**DPT – Dermatopontin in Equus caballus**

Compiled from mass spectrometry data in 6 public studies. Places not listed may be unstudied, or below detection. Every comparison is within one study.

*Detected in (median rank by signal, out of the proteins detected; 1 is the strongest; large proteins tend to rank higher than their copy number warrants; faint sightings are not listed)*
* superficial digital flexor tendon | no. 230 of 4600 (1 study)
* deep digital flexor tendon | no. 240 of 3900 (1 study)
* common digital extensor tendon | no. 240 of 3800 (1 study)
* synovial fluid | no. 160 of 670 (1 study)
* dental pulp | no. 220 of 880 (1 study)
* articular cartilage | no. 1600 of 3000 (1 study)
* left atrium | no. 2000 of 3100 (1 study)
* right atrium | no. 2400 of 3900 (2 studies, 1800 to 3000)